Title: Homo sapiens Alpha-1,6-mannosyl-glycoprotein 2-beta-N-acetylglucosaminyltransferase (MGAT2) [Q10469] (entries 1 to 249 of 498)

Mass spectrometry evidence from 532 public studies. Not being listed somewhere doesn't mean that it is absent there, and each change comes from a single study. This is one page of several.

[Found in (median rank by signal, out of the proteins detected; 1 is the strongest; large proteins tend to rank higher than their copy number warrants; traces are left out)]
• cultured adipocytes	#870 of 6000 (1 study)
• induced hepatocytes	#920 of 5900 (1 study)
• DU145 cells	#990 of 6200 (2 studies, 740 to 1200)
• EA.hy926 cells	#1700 of 7900 (2 studies, 1400 to 1900)
• blood outgrowth endothelial cells	#1700 of 8300 (1 study)
• IMR-90 cells	#1700 of 7500 (1 study)
• brain endothelial cells	#1800 of 8500 (1 study)
• cerebrospinal fluid	#760 of 1400 (4 studies, 680 to 1000)
• liver endothelial cells	#1900 of 8400 (1 study)
• kidney endothelial cells	#1900 of 8500 (1 study)
• OV231 cells	#1800 of 7200 (1 study)
• VM-Cub-1 cells	#1000 of 2400 (1 study)
• lung endothelial cells	#2000 of 8500 (1 study)
• pancreatic stroma	#980 of 2000 (1 study)
• CD8+ CAR-T cells	#1800 of 6400 (1 study)
• TEX cells	#1800 of 6800 (1 study)
• cardiac endothelial cells	#2100 of 8400 (1 study)
• iPSC-derived cardioids	#1600 of 4600 (1 study)
• bile duct	#1600 of 4600 (1 study)
• N/TERT-1 keratinocytes	#2000 of 6900 (1 study)
• amniotic fluid	#1000 of 1800 (1 study)
• exocrine pancreas	#1900 of 5800 (2 studies, 1200 to 2500)
• liver sinusoidal endothelial cells	#2000 of 6800 (1 study)
• MV4-11 cells	#2000 of 6700 (5 studies, 1200 to 3000)
• aortic endothelial cells	#2000 of 6100 (2 studies, 1900 to 2000)
• fibroblasts	#1900 of 5700 (4 studies, 1600 to 3100)
• SW1463 cells	#2300 of 8600 (1 study)
• 3D bone model	#1500 of 3300 (1 study)
• KM12SM cells	#2100 of 6700 (1 study)
• iPSC-derived macrophages	#2200 of 7200 (2 studies, 2100 to 2300)
• skin fibroblasts	#1700 of 4500 (3 studies, 1500 to 2500)
• interventricular septum	#1900 of 5400 (1 study)
• PEO1 cells	#2100 of 6300 (1 study)
• iPSC-derived astrocytes	#2200 of 6900 (3 studies, 2000 to 3700)
• SU.86.86 cells	#2400 of 7900 (1 study)
• HUVEC	#2200 of 6500 (5 studies, 2000 to 3200)
• hepatic stellate cells	#2200 of 6400 (1 study)
• pancreatic β-like cell spheroids	#1300 of 2400 (1 study)
• placenta barrier model	#2300 of 7000 (1 study)
• SCC-25 cells	#1600 of 3300 (1 study)
• osteoblasts	#2400 of 7100 (1 study)
• iPSC-derived endothelial cells	#2300 of 6700 (1 study)
• HL-60 cells	#2100 of 5700 (3 studies, 1100 to 2800)
• KM12 cells	#2300 of 6700 (1 study)
• lung adenocarcinoma cells	#2400 of 7100 (2 studies, 1900 to 2900)
• MO3.13 cells	#1600 of 3200 (1 study)
• bone marrow mesenchymal stem cells	#2100 of 5500 (2 studies, 1900 to 2400)
• BT-20 cells	#2600 of 8100 (1 study)
• fibroblasts (Homo sapiens with Human betaherpesvirus 5)	#2400 of 6900 (1 study)
• KM12C cells	#2400 of 6800 (1 study)
• AML blasts	#2200 of 5800 (2 studies, 1400 to 3000)
• TT cells	#2600 of 8100 (1 study)
• HFF-1 cells	#2500 of 7200 (2 studies)
• MFM223 and MDA-MB-231 cells	#2500 of 6900 (1 study)
• AGS cells	#2400 of 6500 (2 studies)
• cholangiocytes	#2600 of 7500 (1 study)
• OVCAR-3 cells	#2800 of 8700 (2 studies, 2300 to 3300)
• SaOS-2 cells	#2200 of 5400 (2 studies, 1800 to 2600)
• D283 Med cells	#2900 of 9600 (1 study)
• HFF-1 cells (Homo sapiens with Human betaherpesvirus 5)	#2200 of 5100 (1 study)
• vertebra bone marrow	#2300 of 5400 (1 study)
• osteosarcoma cells	#2600 of 7100 (1 study)
• 1BR3-hTERT cells	#2600 of 7400 (1 study)
• 22Rv1 cells	#2500 of 6700 (3 studies, 1200 to 4600)
• PC-3 cells	#2500 of 6900 (7 studies, 1700 to 4500)
• aortic smooth muscle cells	#2200 of 5300 (1 study)
• Mast97 cells	#2900 of 8700 (1 study)
• NCH82 cells	#1600 of 2600 (1 study)
• cultured cancer cells	#2900 of 8300 (1 study)
• keratinocytes	#2200 of 4900 (1 study)
• astrocytes (Homo sapiens with Human immunodeficiency virus 1 with Severe acute respiratory syndrome coronavirus 2)	#2400 of 5600 (1 study)
• A673 cells	#2500 of 5900 (2 studies, 1700 to 3200)
• BE(2)-C cells	#2800 of 7400 (1 study)
• glioblastoma cells	#2700 of 6700 (2 studies, 2200 to 3100)
• giant cell tumor of bone cells	#2700 of 7000 (1 study)
• Calu-3 cells	#2800 of 7400 (2 studies, 2600 to 3000)
• CD4+ T cells	#2900 of 7700 (2 studies, 2400 to 3400)
• astrocytes (Homo sapiens with Severe acute respiratory syndrome coronavirus 2)	#2500 of 5600 (1 study)
• hepatocytes	#2400 of 5200 (2 studies, 2100 to 2600)
• 1321N1 cells	#3400 of 11000 (1 study)
• THP-1 cells	#2400 of 5500 (12 studies, middle half 2000 to 3000)
• pericytes	#2700 of 6500 (1 study)
• lung tumor	#2700 of 6800 (2 studies, 2700 to 2800)
• HFFF2 cells (Homo sapiens with Human betaherpesvirus 5)	#2700 of 6800 (1 study)
• AML cells	#2700 of 6300 (2 studies, 2600 to 2800)
• cervical squamous cell carcinoma cells	#2700 of 6300 (1 study)
• LNCaP cells	#2700 of 6400 (4 studies, 1500 to 4900)
• RD cells (Homo sapiens with Enterovirus A71)	#1700 of 2600 (1 study)
• endothelial colony forming cells	#3100 of 8300 (1 study)
• bladder cancer cell lines	#2400 of 4900 (1 study)
• lentoid bodies	#3200 of 8700 (1 study)
• T cells	#2500 of 5300 (2 studies, 2100 to 2800)
• H441 cells	#3000 of 7700 (2 studies, 1900 to 4100)
• astrocytes	#2600 of 5600 (1 study)
• HT-1080 cells	#2800 of 6600 (4 studies, 2200 to 3300)
• prostate cancer cells	#3100 of 8400 (2 studies, 3000 to 3300)
• Calu-3 cells (Homo sapiens with Severe acute respiratory syndrome coronavirus 2)	#3000 of 7400 (4 studies, 2400 to 4000)
• vertebra	#2600 of 5700 (1 study)
• HSMM-C3 cells	#2200 of 4100 (1 study)
• choroid plexus organoids	#2700 of 6300 (1 study)
• Huh7 cells (Homo sapiens with SARS coronavirus)	#2800 of 6500 (1 study)
• U2OS cells	#2800 of 6700 (11 studies, middle half 2400 to 3000)
• bone marrow plasma cells	#2400 of 4900 (2 studies, 1400 to 3500)
• prostate tumor orthograft (Homo sapiens with Mus musculus)	#1900 of 3000 (1 study)
• RH36 cells	#2300 of 4300 (1 study)
• DKFZ-BT66 cells	#2700 of 5700 (1 study)
• MAST109 cells	#3300 of 8700 (1 study)
• monocyte-derived macrophages	#2700 of 5800 (5 studies, 1600 to 3300)
• ML-2 cells	#2700 of 5800 (1 study)
• ERα-CALUX cells	#2400 of 4700 (1 study)
• articular chondrocytes	#3000 of 7200 (1 study)
• cardiac fibroblasts	#2200 of 3900 (1 study)
• Huh7 cells	#3100 of 7500 (8 studies, middle half 2700 to 3400)
• jejunal enterocytes	#2800 of 6200 (1 study)
• THP-1 cells (Homo sapiens with Semliki Forest virus)	#2500 of 4900 (1 study)
• LP-1 cells	#3300 of 8100 (1 study)
• exocrine pancreas parenchyma	#2800 of 5900 (1 study)
• MM6 cells	#2800 of 5900 (1 study)
• coronary artery endothelial cells	#2500 of 4800 (1 study)
• MOLM-13 cells	#2800 of 5800 (3 studies, 2600 to 2800)
• prostate cancer organoids	#3100 of 7100 (1 study)
• WaGa cells (Homo sapiens with Merkel cell polyomavirus)	#2300 of 4000 (1 study)
• HFFF-TERT fibroblasts (Homo sapiens with human cytomegalovirus)	#2800 of 5800 (1 study)
• NCI-H660 cells	#3600 of 9500 (1 study)
• iPSC-derived cardiomyocytes	#3500 of 8800 (2 studies, 2900 to 4000)
• LX-2 cells	#3200 of 7300 (2 studies, 3000 to 3300)
• HepG2 cells	#3100 of 7200 (15 studies, middle half 2500 to 3500)
• EOL-1 cells	#2800 of 5900 (1 study)
• THP-1 macrophages	#2800 of 5500 (6 studies, 1700 to 4100)
• pancreatic islets	#2800 of 5800 (2 studies, 1900 to 3800)
• pericytes (Homo sapiens with Severe acute respiratory syndrome coronavirus 2)	#3000 of 6500 (1 study)
• HCCLM3 cells	#2900 of 5800 (1 study)
• pericytes (Homo sapiens with Human immunodeficiency virus 1 with Severe acute respiratory syndrome coronavirus 2)	#3000 of 6500 (1 study)
• OCI-AML3 cells	#2700 of 5200 (2 studies, 2100 to 3400)
• pancreas	#3000 of 6300 (2 studies, 2200 to 3800)
• dermal microvascular endothelial cells	#3100 of 6700 (2 studies, 2700 to 3500)
• liver metastasis	#3200 of 7000 (1 study)
• OPM-2 cells	#3400 of 8100 (1 study)
• RD cells	#3300 of 7700 (2 studies, 2600 to 4100)
• HAP1 cells	#3200 of 7200 (8 studies, middle half 2900 to 3700)
• Mono-Mac-6 cells	#2900 of 6000 (1 study)
• brain microvascular endothelial cells	#2700 of 5100 (4 studies, 2200 to 2900)
• NCI-H929 cells	#3500 of 8500 (1 study)
• CD4+ CAR-T cells	#2700 of 5100 (1 study)
• iPSC-derived neurons	#3400 of 8100 (3 studies, 2900 to 5600)
• H226 cells	#2200 of 3100 (1 study)
• Caco-2 cells (Homo sapiens with Severe acute respiratory syndrome coronavirus 2)	#3100 of 6300 (2 studies, 2700 to 3400)
• dermal fibroblasts	#2900 of 5800 (5 studies, 1700 to 3600)
• BT-549 cells	#3300 of 7200 (2 studies, 3000 to 3600)
• pelvis	#2900 of 5400 (1 study)
• COR-L24 cells	#3600 of 8500 (1 study)
• valve interstitial cells	#3400 of 7600 (1 study)
• U-87 MG cells	#3500 of 7900 (2 studies, 3100 to 3800)
• limbal epithelial stem cells	#2500 of 4100 (1 study)
• proximal tubular epithelial cells	#3100 of 6400 (1 study)
• KCNR cells	#3600 of 8700 (1 study)
• leukemic stem/progenitor cells	#3400 of 7800 (1 study)
• HEK293T cells	#3300 of 7000 (17 studies, middle half 2800 to 3900)
• HaCaT cells	#3700 of 9000 (2 studies, 2700 to 4700)
• HFFF2 cells	#3200 of 6700 (1 study)
• intestinal organoid monolayers (Homo sapiens with microbial community)	#3100 of 6300 (1 study)
• Caco-2 cells	#3400 of 7400 (1 study)
• SK-N-BE(2) cells	#3400 of 7600 (1 study)
• primary hepatocytes	#2900 of 5400 (2 studies, 2600 to 3200)
• Huh7 cells (Homo sapiens with Severe acute respiratory syndrome coronavirus 2)	#3500 of 7600 (1 study)
• DKFZ-BT40 cells	#3000 of 5600 (1 study)
• MCF7 and T47D cells	#3400 of 7400 (1 study)
• granulosa cells	#2900 of 5200 (2 studies, 2700 to 3000)
• H460 cells	#3200 of 6500 (1 study)
• kidney tubular epithelial cells	#3800 of 9200 (1 study)
• OV81.2 cells	#3400 of 7200 (1 study)
• PLB-985 cells	#3100 of 5900 (1 study)
• AMO-1 cells	#2900 of 5300 (1 study)
• NCI-H2030 cells	#3000 of 5600 (2 studies)
• LS180 cells	#4200 of 11000 (1 study)
• peripheral blood leukemia cells	#3000 of 5600 (3 studies, 3000 to 3400)
• microglia	#3400 of 7200 (1 study)
• colorectal tumor	#3600 of 8000 (2 studies, 3600 to 3700)
• SK-MEL-28 cells	#4200 of 11000 (1 study)
• U-937 cells	#3300 of 6500 (2 studies, 3000 to 3500)
• T47D cells	#3100 of 5900 (3 studies, 1900 to 3500)
• MIA PaCa-2 cells	#3200 of 6100 (7 studies, 2200 to 4000)
• MRC-5 cells (Homo sapiens with Simian adenovirus Y25 with Severe acute respiratory syndrome coronavirus 2)	#3100 of 5900 (1 study)
• MUTZ-3 cells	#2600 of 4200 (1 study)
• NCI-H1975 cells	#3600 of 7900 (1 study)
• OCI-Ly1 cells	#3600 of 7900 (1 study)
• CuFi-5 cells	#2500 of 3700 (1 study)
• Huh7 cells (Homo sapiens with MERS coronavirus)	#3400 of 6900 (1 study)
• Ramos cells	#3300 of 6600 (3 studies, 2500 to 3500)
• skin-derived mast cells	#2600 of 4100 (1 study)
• pelvis bone marrow	#3100 of 5500 (1 study)
• ovarian tumor	#3600 of 7700 (2 studies, 3100 to 4200)
• NB1 cells	#3800 of 8300 (2 studies, 3500 to 4100)
• NB4 cells	#3200 of 6000 (1 study)
• MCF-7 cells	#3500 of 7100 (12 studies, middle half 3400 to 3900)
• 293T cells	#3600 of 7600 (1 study)
• lymphoma cell lines	#4000 of 9100 (1 study)
• metastatic pancreatic ductal adenocarcinoma tumor	#3500 of 7000 (1 study)
• LM2 cells	#3600 of 7400 (1 study)
• jejunal mucosa	#3300 of 6400 (1 study)
• mature monocyte-derived dendritic cells	#2600 of 3800 (1 study)
• colon goblet cells	#3400 of 6800 (1 study)
• ME-1 cells	#3200 of 5800 (1 study)
• OCI-AML2 cells	#3100 of 5200 (2 studies, 2700 to 3400)
• Jurkat cells	#3600 of 7500 (8 studies, middle half 3400 to 4100)
• MM.1S cells	#3400 of 6400 (4 studies, 3200 to 4400)
• 293T cells (Homo sapiens with Severe acute respiratory syndrome coronavirus 2)	#3700 of 7600 (1 study)
• HLE-B3 cells	#2900 of 4600 (1 study)
• HEK293 cells	#3600 of 7200 (25 studies, middle half 2800 to 4100)
• cancer-associated fibroblasts	#3500 of 6700 (2 studies, 3400 to 3600)
• A2780 cells	#3700 of 7600 (2 studies, 2700 to 4700)
• intermediate monocytes	#2700 of 4100 (1 study)
• QBI-293 cells	#3600 of 7000 (1 study)
• A549 cells (Homo sapiens with Influenza A virus)	#4000 of 8800 (2 studies, 3600 to 4400)
• neural stem cells	#3900 of 8400 (2 studies, 2400 to 5400)
• LS174T cells	#3300 of 6000 (1 study)
• SW620 cells	#3600 of 6800 (3 studies, 2500 to 5000)
• PNT1A cells	#3100 of 5300 (1 study)
• RKO cells	#3500 of 6600 (4 studies, 3100 to 4100)
• MDA-MB-231-LM2 cells	#3200 of 5600 (1 study)
• MDA-MB-231 cells	#3500 of 6400 (13 studies, middle half 3200 to 3600)
• PL-21 cells	#3300 of 5700 (1 study)
• DAOY cells	#3400 of 5900 (2 studies, 2500 to 4200)
• hESC-derived organoids	#3700 of 7200 (1 study)
• Panc-1 cells	#3700 of 7200 (4 studies, 2700 to 5400)
• endothelial cells	#2900 of 4300 (1 study)
• jejunal enteroids	#3600 of 6700 (1 study)
• Kasumi-1 cells	#3200 of 5200 (2 studies, 3000 to 3400)
• A549 cells	#3900 of 7700 (10 studies, middle half 3200 to 4400)
• MRC-5 cells	#3400 of 5900 (1 study)
• KYSE-270 cells	#4000 of 8300 (1 study)
• umbilical vein endothelial cells	#3500 of 6200 (2 studies, 3400 to 3500)
• HEL cells	#3300 of 5500 (1 study)
• OVCAR-8 cells	#3500 of 6300 (2 studies, 3400 to 3700)
• bronchial epithelial cells (Homo sapiens with Severe acute respiratory syndrome-related coronavirus)	#3300 of 5400 (1 study)
• lung microvascular endothelial cells	#3000 of 4600 (1 study)
• SKM-1 cells	#3400 of 6000 (1 study)
• SW1990 cells	#3700 of 7000 (1 study)
• Burkitt lymphoma tumor	#3100 of 4900 (1 study)
• KG-1 cells	#3500 of 6000 (1 study)
• 143B cells	#3000 of 4500 (1 study)
• bronchial epithelial cells	#3300 of 5500 (1 study)
• MelJuSo cells	#3700 of 6700 (1 study)
• WM239A cells	#3800 of 7200 (1 study)
• mobilized peripheral blood CD34+ cells	#4100 of 8300 (1 study)
• SUM159PT cells	#3400 of 5500 (3 studies, 2800 to 3500)
• colon organoids	#3900 of 7500 (1 study)
• GAMG cells	#3800 of 7000 (2 studies)
• embryoid bodies	#4400 of 9500 (1 study)